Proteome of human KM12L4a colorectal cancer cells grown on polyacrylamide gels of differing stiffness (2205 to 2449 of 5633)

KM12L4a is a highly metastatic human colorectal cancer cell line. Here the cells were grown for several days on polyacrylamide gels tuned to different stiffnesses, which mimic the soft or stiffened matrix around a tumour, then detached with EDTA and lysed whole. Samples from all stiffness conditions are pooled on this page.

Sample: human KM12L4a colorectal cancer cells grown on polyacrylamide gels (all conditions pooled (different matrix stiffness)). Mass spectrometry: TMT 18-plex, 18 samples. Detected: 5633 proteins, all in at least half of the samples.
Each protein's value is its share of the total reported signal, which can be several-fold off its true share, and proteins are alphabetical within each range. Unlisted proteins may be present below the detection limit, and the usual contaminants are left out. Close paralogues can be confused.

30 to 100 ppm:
gene	protein_name
AASDHPPT	L-aminoadipate-semialdehyde dehydrogenase-phosphopantetheinyl transferase
ACAA1	3-ketoacyl-CoA thiolase, peroxisomal
ACAP2	Arf-GAP with coiled-coil, ANK repeat and PH domain-containing protein 2
ACOT13	Acyl-coenzyme A thioesterase 13
ACSS2	Acetyl-coenzyme A synthetase, cytoplasmic
ACTR8	Actin-related protein 8
ACYP2	Acylphosphatase-2
AFG2A	ATPase family gene 2 protein homolog A
AGK	Acylglycerol kinase, mitochondrial
AGO1	Protein argonaute-1
AGPS	Alkyldihydroxyacetonephosphate synthase, peroxisomal
AIP	AH receptor-interacting protein
ANAPC1	Anaphase-promoting complex subunit 1
ANP32E	Acidic leucine-rich nuclear phosphoprotein 32 family member E
APP	Amyloid-beta precursor protein
ARAF	Serine/threonine-protein kinase A-Raf
ARHGAP21	Rho GTPase-activating protein 21
ARL1	ADP-ribosylation factor-like protein 1
ARMC1	Armadillo repeat-containing protein 1
ARMC8	Armadillo repeat-containing protein 8
ASL	Argininosuccinate lyase
ASPSCR1	Tether containing UBX domain for GLUT4
ATL2	Atlastin-2
ATP6V1G1	V-type proton ATPase subunit G 1
ATXN10	Ataxin-10
BOP1	Ribosome biogenesis protein BOP1
BPTF	Nucleosome-remodeling factor subunit BPTF
BSPRY	B box and SPRY domain-containing protein
BUB1	Mitotic checkpoint serine/threonine-protein kinase BUB1
CAMSAP3	Calmodulin-regulated spectrin-associated protein 3
CBX1	Chromobox protein homolog 1
CCDC88C	Protein Daple
CCDC93	Coiled-coil domain-containing protein 93
CDC27	Cell division cycle protein 27 homolog
CDCP1	CUB domain-containing protein 1
CDK13	Cyclin-dependent kinase 13
CHMP5	Charged multivesicular body protein 5
CIP2A	Protein CIP2A
CMPK1	UMP-CMP kinase
COG1	Conserved oligomeric Golgi complex subunit 1
COG7	Conserved oligomeric Golgi complex subunit 7
COPS3	COP9 signalosome complex subunit 3
CORO2A	Coronin-2A
CRAT	Carnitine O-acetyltransferase
CRTAP	Cartilage-associated protein
CYP2S1	Cytochrome P450 2S1
DBNL	Drebrin-like protein
DCTN4	Dynactin subunit 4
DDX31	ATP-dependent DNA helicase DDX31
DDX50	ATP-dependent RNA helicase DDX50
DECR2	Peroxisomal 2,4-dienoyl-CoA reductase [(3E)-enoyl-CoA-producing]
DGKA	Diacylglycerol kinase alpha
DIMT1	Dimethyladenosine transferase
DLG1	Disks large homolog 1
DLG3	Disks large homolog 3
DNAJB12	DnaJ homolog subfamily B member 12
DNAJC17	DnaJ homolog subfamily C member 17
DOCK5	Dedicator of cytokinesis protein 5
DOCK9	Dedicator of cytokinesis protein 9
DPM1	Dolichol-phosphate mannosyltransferase subunit 1
EHBP1	EH domain-binding protein 1
EIF2B2	Translation initiation factor eIF2B subunit beta
EIPR1	EARP and GARP complex-interacting protein 1
ENSA	Alpha-endosulfine
EP400	E1A-binding protein p400
ERAP2	Endoplasmic reticulum aminopeptidase 2
EXOC5	Exocyst complex component 5
EXOC8	Exocyst complex component 8
FAM83H	Protein FAM83H
FAM98B	Protein FAM98B
FANCD2	Fanconi anemia group D2 protein
FBP1	Fructose-1,6-bisphosphatase 1
FIP1L1	Pre-mRNA 3'-end-processing factor FIP1
GABPA	GA-binding protein alpha chain
GALK1	Galactokinase
GALK2	N-acetylgalactosamine kinase
GALNT3	Polypeptide N-acetylgalactosaminyltransferase 3
GCDH	Glutaryl-CoA dehydrogenase, mitochondrial
GHDC	GH3 domain-containing protein
GHITM	Growth hormone-inducible transmembrane protein
GIPC1	PDZ domain-containing protein GIPC1
GIPC2	PDZ domain-containing protein GIPC2
GLB1	Beta-galactosidase
GLMN	Glomulin
GLUL	Glutamine synthetase
GNAQ	Guanine nucleotide-binding protein G(q) subunit alpha
GNPNAT1	Glucosamine 6-phosphate N-acetyltransferase
GOLM2	Protein GOLM2
GOLPH3	Golgi phosphoprotein 3
GPATCH8	G patch domain-containing protein 8
GPR107	Protein GPR107
GTF3C2	General transcription factor 3C polypeptide 2
GTF3C5	General transcription factor 3C polypeptide 5
GTPBP1	GTP-binding protein 1
GTPBP6	Putative GTP-binding protein 6
GUSB	Beta-glucuronidase
HACD2	Very-long-chain (3R)-3-hydroxyacyl-CoA dehydratase 2
HIRIP3	HIRA-interacting protein 3
HMBS	Porphobilinogen deaminase
ILVBL	2-hydroxyacyl-CoA lyase 2
ITSN2	Intersectin-2
KIF23	Kinesin-like protein KIF23
KRAS	GTPase KRas
KRR1	KRR1 small subunit processome component homolog
LANCL2	LanC-like protein 2
LRRC1	Leucine-rich repeat-containing protein 1
LTV1	Protein LTV1 homolog
LUC7L	Putative RNA-binding protein Luc7-like 1
MAD2L1	Mitotic spindle assembly checkpoint protein MAD2A
MAN1B1	Endoplasmic reticulum mannosyl-oligosaccharide 1,2-alpha-mannosidase
MED1	Mediator of RNA polymerase II transcription subunit 1
MELK	Maternal embryonic leucine zipper kinase
MEMO1	Protein MEMO1
MET	Hepatocyte growth factor receptor
METTL13	eEF1A lysine and N-terminal methyltransferase
MGME1	Mitochondrial genome maintenance exonuclease 1
MORC2	ATPase MORC2
MOV10	Helicase MOV-10
MRPL10	Large ribosomal subunit protein uL10m
MRPL17	Large ribosomal subunit protein bL17m
MRPL21	Large ribosomal subunit protein bL21m
MRPL47	Large ribosomal subunit protein uL29m
MRPL48	Large ribosomal subunit protein mL48
MRPL52	Large ribosomal subunit protein mL52
MRPS10	Small ribosomal subunit protein uS10m
MRPS16	Small ribosomal subunit protein bS16m
MRPS2	Small ribosomal subunit protein uS2m
MRPS27	Small ribosomal subunit protein mS27
MRRF	Ribosome-recycling factor, mitochondrial
MT-CO2	Cytochrome c oxidase subunit 2
MTRES1	Mitochondrial transcription rescue factor 1
MTUS1	Microtubule-associated tumor suppressor 1
MYG1	MYG1 exonuclease
NAA16	N-alpha-acetyltransferase 16, NatA auxiliary subunit
NDUFA4	Cytochrome c oxidase subunit NDUFA4
NDUFB6	NADH dehydrogenase [ubiquinone] 1 beta subcomplex subunit 6
NEK9	Serine/threonine-protein kinase Nek9
NELFE	Negative elongation factor E
NFIA	Nuclear factor 1 A-type
NHLRC2	NHL repeat-containing protein 2
NHSL1	NHS-like protein 1
NIPSNAP3A	Protein NipSnap homolog 3A
NLE1	Notchless protein homolog 1
NOP10	H/ACA ribonucleoprotein complex subunit 3
OCIAD2	OCIA domain-containing protein 2
OCLN	Occludin
OSBPL10	Oxysterol-binding protein-related protein 10
PATJ	InaD-like protein
PDE12	2',5'-phosphodiesterase 12
PDHB	Pyruvate dehydrogenase E1 component subunit beta, mitochondrial
PDIA5	Protein disulfide-isomerase A5
PDPK1/PDPK2P	3-phosphoinositide-dependent protein kinase 1
PHACTR2	Phosphatase and actin regulator 2
PHF6	PHD finger protein 6
PINX1	PIN2/TERF1-interacting telomerase inhibitor 1
PIP4K2C	Phosphatidylinositol 5-phosphate 4-kinase type-2 gamma
PIWIL1	Piwi-like protein 1
PLOD1	Procollagen-lysine,2-oxoglutarate 5-dioxygenase 1
PNO1	RNA-binding protein PNO1
POFUT1	GDP-fucose protein O-fucosyltransferase 1
POLD3	DNA polymerase delta subunit 3
POLR3A	DNA-directed RNA polymerase III subunit RPC1
PPHLN1	Periphilin-1
PPL	Periplakin
PPM1A	Protein phosphatase 1A
PPP1CC	Serine/threonine-protein phosphatase PP1-gamma catalytic subunit
PREB	Guanine nucleotide-exchange factor SEC12
PRKAR1A	cAMP-dependent protein kinase type I-alpha regulatory subunit
PRKRA	Interferon-inducible double-stranded RNA-dependent protein kinase activator A
PTER	N-acetyltaurine hydrolase
PTMA	Prothymosin alpha
PTPRF	Receptor-type tyrosine-protein phosphatase F
QDPR	Dihydropteridine reductase
RAB11FIP1	Rab11 family-interacting protein 1
RAB21	Ras-related protein Rab-21
RABEP1	Rab GTPase-binding effector protein 1
RABL3	Rab-like protein 3
RAD21	Double-strand-break repair protein rad21 homolog
RAF1	RAF proto-oncogene serine/threonine-protein kinase
RAI14	Ankycorbin
RAP1A	Ras-related protein Rap-1A
RBIS	Ribosomal biogenesis factor
RCN1	Reticulocalbin-1
RDH13	Retinol dehydrogenase 13
RELA	Transcription factor p65
RFC2	Replication factor C subunit 2
RMDN3	Regulator of microtubule dynamics protein 3
SCARB1	Scavenger receptor class B member 1
SCLY	Selenocysteine lyase
SCYL1	N-terminal kinase-like protein
SFXN4	Sideroflexin-4
SH3BGRL3	SH3 domain-binding glutamic acid-rich-like protein 3
SH3BP4	SH3 domain-binding protein 4
SLC25A15	Mitochondrial ornithine transporter 1
SLC27A4	Long-chain fatty acid transport protein 4
SLC44A2	Choline transporter-like protein 2
SMAP2	Stromal membrane-associated protein 2
SMARCB1	SWI/SNF-related matrix-associated actin-dependent regulator of chromatin subfamily B member 1
SMOC1	SPARC-related modular calcium-binding protein 1
SNTB1	Beta-1-syntrophin
SNTB2	Beta-2-syntrophin
SPAG1	Sperm-associated antigen 1
SPRYD7	SPRY domain-containing protein 7
STAT3	Signal transducer and activator of transcription 3
STK4	Serine/threonine-protein kinase 4
STX10	Syntaxin-10
SUGP2	SURP and G-patch domain-containing protein 2
SUMO1	Small ubiquitin-related modifier 1
SURF4	Surfeit locus protein 4
SYF2	Pre-mRNA-splicing factor SYF2
TAMM41	Phosphatidate cytidylyltransferase, mitochondrial
TANC1	Protein TANC1
TASOR2	Protein TASOR 2
TBC1D9B	TBC1 domain family member 9B
TCEAL4	Transcription elongation factor A protein-like 4
TERF2	Telomeric repeat-binding factor 2
THUMPD3	tRNA (guanine(6)-N(2))-methyltransferase THUMP3
TIA1	Cytotoxic granule associated RNA binding protein TIA1
TIAL1	Nucleolysin TIAR
TLK2	Serine/threonine-protein kinase tousled-like 2
TM9SF1	Transmembrane 9 superfamily member 1
TM9SF3	Transmembrane 9 superfamily member 3
TMA16	Translation machinery-associated protein 16
TMCO1	Calcium load-activated calcium channel
TMX2	Thioredoxin-related transmembrane protein 2
TNPO2	Transportin-2
TP53	Cellular tumor antigen p53
TRMT1L	tRNA (guanine(27)-N(2))-dimethyltransferase
TSG101	Tumor susceptibility gene 101 protein
TTF2	Transcription termination factor 2
TXNRD2	Thioredoxin reductase 2, mitochondrial
UBXN1	UBX domain-containing protein 1
UNG	Uracil-DNA glycosylase
UQCRQ	Cytochrome b-c1 complex subunit 8
USP11	Ubiquitin carboxyl-terminal hydrolase 11
VAC14	Protein VAC14 homolog
VIRMA	Protein virilizer homolog
VPS33A	Vacuolar protein sorting-associated protein 33A
VPS33B	Vacuolar protein sorting-associated protein 33B
VPS51	Vacuolar protein sorting-associated protein 51 homolog
WDR36	WD repeat-containing protein 36
WDR43	WD repeat-containing protein 43
YARS2	Tyrosine--tRNA ligase, mitochondrial
ZRANB2	Zinc finger Ran-binding domain-containing protein 2
ZZEF1	Zinc finger ZZ-type and EF-hand domain-containing protein 1